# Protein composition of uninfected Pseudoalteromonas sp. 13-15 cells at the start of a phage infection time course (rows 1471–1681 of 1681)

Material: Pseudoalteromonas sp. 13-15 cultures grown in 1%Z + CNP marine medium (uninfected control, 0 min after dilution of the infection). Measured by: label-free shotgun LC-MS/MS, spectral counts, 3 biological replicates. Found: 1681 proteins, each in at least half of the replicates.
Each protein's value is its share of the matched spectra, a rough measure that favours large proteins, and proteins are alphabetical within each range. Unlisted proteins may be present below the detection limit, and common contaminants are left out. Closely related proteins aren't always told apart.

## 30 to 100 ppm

| id | protein name |
| --- | --- |
| ATS72_00165 | flagellar hook-associated protein FlgK |
| ATS72_00225 | hypothetical protein |
| ATS72_00290 | sigma-54-dependent Fis family transcriptional regulator |
| ATS72_00375 | flagellar biosynthesis protein FlhF |
| ATS72_00380 | cobyrinic acid a,c-diamide synthase |
| ATS72_00420 | cobalamin biosynthesis protein CobQ |
| ATS72_00445 | succinyl-diaminopimelate desuccinylase |
| ATS72_00660 | fused response regulator/phosphatase |
| ATS72_00675 | tyrosine transporter TyrP |
| ATS72_00810 | GGDEF domain-containing protein |
| ATS72_00885 | hypothetical protein |
| ATS72_01290 | transcriptional regulator GcvA |
| ATS72_01505 | MFS transporter |
| ATS72_01700 | DNA-binding response regulator |
| ATS72_01910 | thioredoxin-dependent thiol peroxidase |
| ATS72_01965 | arsenate reductase (glutaredoxin) |
| ATS72_01985 | AI-2E family transporter |
| ATS72_02115 | L-serine ammonia-lyase |
| ATS72_02270 | DNA polymerase III subunit gamma/tau |
| ATS72_02305 | 2-Cys peroxiredoxin |
| ATS72_02310 | response regulator |
| ATS72_02350 | sigma-54-dependent Fis family transcriptional regulator |
| ATS72_02355 | cell division protein FtsX |
| ATS72_02365 | ABC transporter ATP-binding protein |
| ATS72_02600 | putative methylaconitate Delta-isomerase PrpF |
| ATS72_02815 | sigma-54-dependent Fis family transcriptional regulator |
| ATS72_02860 | MFS transporter |
| ATS72_03150 | lysogenization protein HflD |
| ATS72_03160 | GGDEF domain-containing protein |
| ATS72_03320 | tetraacyldisaccharide 4'-kinase |
| ATS72_03325 | hypothetical protein |
| ATS72_03880 | ribosome modulation factor |
| ATS72_03935 | dihydrolipoyltranssuccinate transferase |
| ATS72_04000 | acetyl-CoA acetyltransferase |
| ATS72_04050 | peptide-methionine (S)-S-oxide reductase |
| ATS72_04060 | allophanate hydrolase |
| ATS72_04090 | efflux transporter periplasmic adaptor subunit |
| ATS72_04115 | orotidine 5'-phosphate decarboxylase |
| ATS72_04190 | Replicative DNA helicase |
| ATS72_04260 | DNA-binding response regulator |
| ATS72_04510 | MFS transporter |
| ATS72_04540 | TIGR00645 family protein |
| ATS72_04645 | succinyl-diaminopimelate desuccinylase |
| ATS72_04790 | threonylcarbamoyl-AMP synthase |
| ATS72_04855 | hypothetical protein |
| ATS72_04995 | glucosaminidase |
| ATS72_05250 | pilus assembly protein PilZ |
| ATS72_05415 | acyltransferase |
| ATS72_05530 | exodeoxyribonuclease V subunit beta |
| ATS72_05680 | ABC transporter ATP-binding protein |
| ATS72_05820 | sodium:alanine symporter family protein |
| ATS72_06085 | DNA polymerase III subunit epsilon |
| ATS72_06095 | SAM-dependent methyltransferase |
| ATS72_06250 | hypothetical protein |
| ATS72_06590 | antimicrobial peptide ABC transporter permease SapB |
| ATS72_06720 | DedD protein |
| ATS72_06945 | SsrA-binding protein |
| ATS72_07095 | thioesterase |
| ATS72_07270 | glutathione-dependent disulfide-bond oxidoreductase |
| ATS72_07425 | sensor histidine kinase |
| ATS72_07440 | hypothetical protein |
| ATS72_07485 | 5-methyltetrahydrofolate--homocysteine methyltransferase |
| ATS72_07615 | voltage-gated chloride channel |
| ATS72_07905 | tRNA (adenosine(37)-N6)-threonylcarbamoyltransferase complex transferase subunit TsaD |
| ATS72_08010 | 3-deoxy-D-manno-octulosonic acid transferase |
| ATS72_08020 | hypothetical protein |
| ATS72_08090 | DNA topoisomerase III |
| ATS72_08215 | hypothetical protein |
| ATS72_08375 | N-acyl-L-amino acid amidohydrolase |
| ATS72_08480 | helix-turn-helix domain-containing protein |
| ATS72_08700 | aldo/keto reductase |
| ATS72_09065 | lipid A biosynthesis lauroyl acyltransferase |
| ATS72_09280 | 16S rRNA (adenine(1518)-N(6)/adenine(1519)-N(6))- dimethyltransferase |
| ATS72_09400 | Dyp-type peroxidase |
| ATS72_09410 | iron ABC transporter permease |
| ATS72_09455 | nicotinate-nucleotide diphosphorylase (carboxylating) |
| ATS72_09535 | glutaredoxin 3 |
| ATS72_09675 | gamma-glutamylcyclotransferase |
| ATS72_09855 | transporter |
| ATS72_10180 | deoxyribose-phosphate aldolase |
| ATS72_10310 | UDP-glucose 4-epimerase GalE |
| ATS72_10450 | phospholipase |
| ATS72_10505 | DUF4124 domain-containing protein |
| ATS72_10740 | HAD family hydrolase |
| ATS72_10920 | diaminopimelate epimerase |
| ATS72_11115 | pilus assembly protein PilA |
| ATS72_11220 | potassium transporter |
| ATS72_11315 | glutathione peroxidase |
| ATS72_11330 | RNA helicase |
| ATS72_11500 | DNA replication/repair protein RecF |
| ATS72_11560 | potassium transporter |
| ATS72_11685 | DUF350 domain-containing protein |
| ATS72_11765 | tryptophan 2,3-dioxygenase |
| ATS72_11990 | hybrid sensor histidine kinase/response regulator |
| ATS72_12110 | uroporphyrinogen decarboxylase |
| ATS72_12125 | DNA-binding transcriptional regulator FabR |
| ATS72_12250 | transmembrane cytochrome oxidase associated protein |
| ATS72_12280 | chemotaxis protein CheA |
| ATS72_12295 | chemotaxis protein CheR |
| ATS72_12450 | hypothetical protein |
| ATS72_12495 | acriflavine resistance protein B |
| ATS72_12545 | YIP1 family protein |
| ATS72_12795 | tRNA (uracil(54)-C(5))-methyltransferase |
| ATS72_12945 | acetolactate synthase 2 catalytic subunit |
| ATS72_13150 | ATP-dependent protease subunit HslV |
| ATS72_13230 | cell division protein DamX |
| ATS72_13250 | ribulose-phosphate 3-epimerase |
| ATS72_13940 | diguanylate phosphodiesterase |
| ATS72_13945 | YgiQ family radical SAM protein |
| ATS72_13960 | RNase adaptor protein RapZ |
| ATS72_14130 | mechanosensitive ion channel protein |
| ATS72_14210 | UDP-N-acetylmuramoyl-L-alanine--D-glutamate ligase |
| ATS72_14350 | DNA-binding response regulator |
| ATS72_14535 | hypothetical protein |
| ATS72_14625 | alpha/beta hydrolase |
| ATS72_14670 | diguanylate cyclase |
| ATS72_14760 | erythrose-4-phosphate dehydrogenase |
| ATS72_14795 | pantoate--beta-alanine ligase |
| ATS72_14835 | hypoxanthine phosphoribosyltransferase |
| ATS72_15060 | hypothetical protein |
| ATS72_15175 | hypothetical protein |
| ATS72_15355 | protein PelB |
| ATS72_15435 | L-aspartate oxidase |
| ATS72_15500 | GTP pyrophosphokinase |
| ATS72_15720 | 4-hydroxy-tetrahydrodipicolinate synthase |
| ATS72_15765 | GGDEF-domain containing protein |
| ATS72_15980 | RNA polymerase subunit sigma |
| ATS72_16130 | bifunctional phosphoribosyl-AMP cyclohydrolase/phosphoribosyl-ATP diphosphatase |
| ATS72_16140 | 1-(5-phosphoribosyl)-5-((5- phosphoribosylamino)methylideneamino)imidazole-4- carboxamide isomerase |
| ATS72_16190 | tRNA (adenosine(37)-N6)-threonylcarbamoyltransferase complex dimerization subunit type 1 TsaB |
| ATS72_16625 | GTP-binding protein |
| ATS72_17135 | REC domain-containing phosphodiesterase |
| ATS72_17185 | LacI family transcriptional regulator |
| ATS72_17280 | glutathione S-transferase |
| ATS72_17805 | ribonuclease regulator |
| ATS72_17995 | RNA pseudouridine synthase |
| ATS72_18155 | hybrid sensor histidine kinase/response regulator |
| ATS72_18405 | MBL fold metallo-hydrolase |
| ATS72_18540 | energy transducer TonB |
| ATS72_18595 | hypothetical protein |
| ATS72_18640 | hypothetical protein |

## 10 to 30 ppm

| id | protein name |
| --- | --- |
| ATS72_00145 | flagellar basal-body rod protein FlgG |
| ATS72_00475 | response regulator |
| ATS72_00490 | bifunctional riboflavin kinase/FMN adenylyltransferase |
| ATS72_00505 | peptidylprolyl isomerase |
| ATS72_00510 | 4-hydroxy-3-methylbut-2-enyl diphosphate reductase |
| ATS72_00650 | translation initiation factor |
| ATS72_00865 | hypothetical protein |
| ATS72_01015 | RNA recognition motif containing protein |
| ATS72_01120 | hypothetical protein |
| ATS72_02080 | hypothetical protein |
| ATS72_03155 | tRNA 2-thiouridine(34) synthase MnmA |
| ATS72_03560 | ABC transporter substrate-binding protein |
| ATS72_03795 | tRNA-(ms[2]io[6]A)-hydroxylase |
| ATS72_03915 | serine/threonine protein kinase |
| ATS72_04275 | AsnC family transcriptional regulator |
| ATS72_04325 | hypothetical protein |
| ATS72_04535 | alpha-glucosidase |
| ATS72_04815 | bifunctional indole-3-glycerol phosphate synthase/phosphoribosylanthranilate isomerase |
| ATS72_04980 | MFS transporter |
| ATS72_05175 | hydroxyacid dehydrogenase |
| ATS72_05205 | hypothetical protein |
| ATS72_05390 | transcriptional regulator |
| ATS72_06385 | potassium transporter |
| ATS72_06390 | GGDEF domain-containing protein |
| ATS72_06595 | antimicrobial peptide ABC transporter permease SapC |
| ATS72_06750 | erythronate-4-phosphate dehydrogenase |
| ATS72_07175 | hypothetical protein |
| ATS72_08335 | hypothetical protein |
| ATS72_08575 | hypothetical protein |
| ATS72_08635 | Fe(2+)-trafficking protein |
| ATS72_08865 | site-specific tyrosine recombinase XerD |
| ATS72_08895 | mechanosensitive ion channel protein |
| ATS72_08925 | cob(I)yrinic acid a,c-diamide adenosyltransferase |
| ATS72_09130 | YggT family protein |
| ATS72_09320 | hypothetical protein |
| ATS72_09630 | Fis family transcriptional regulator |
| ATS72_10265 | hypothetical protein |
| ATS72_10660 | acyl-CoA thioesterase II |
| ATS72_10700 | DNA-binding response regulator |
| ATS72_10775 | NAD(P)H-dependent oxidoreductase |
| ATS72_10865 | NAD(P)H-flavin reductase |
| ATS72_10875 | adenosine deaminase |
| ATS72_11000 | hydrolase |
| ATS72_11240 | hypothetical protein |
| ATS72_11950 | ubiquinone carrier protein |
| ATS72_12080 | ABC transporter ATP-binding protein |
| ATS72_12395 | hypothetical protein |
| ATS72_12500 | efflux transporter periplasmic adaptor subunit |
| ATS72_12865 | RidA family protein |
| ATS72_12940 | TraB/GumN family protein |
| ATS72_12975 | carbonic anhydrase |
| ATS72_13355 | metalloprotease TldD |
| ATS72_13755 | 16S rRNA pseudouridine(516) synthase |
| ATS72_13930 | TIGR03899 family protein |
| ATS72_14185 | cell division protein FtsL |
| ATS72_14270 | hypothetical protein |
| ATS72_14610 | propionyl-CoA synthetase |
| ATS72_14710 | hypothetical protein |
| ATS72_14845 | uroporphyrinogen decarboxylase |
| ATS72_14905 | multifunctional CCA tRNA nucleotidyl transferase/2'3'-cyclic phosphodiesterase/2'nucleotidase/phosphatase |
| ATS72_15045 | hypothetical protein |
| ATS72_15120 | smp protein |
| ATS72_15660 | TonB-dependent receptor |
| ATS72_15695 | LysR family transcriptional regulator |
| ATS72_16065 | hypothetical protein |
| ATS72_16445 | sodium:alanine symporter family protein |
| ATS72_16450 | hypothetical protein |
| ATS72_16705 | acyl-CoA synthetase |
| ATS72_17025 | hypothetical protein |
| ATS72_18615 | TetR family transcriptional regulator |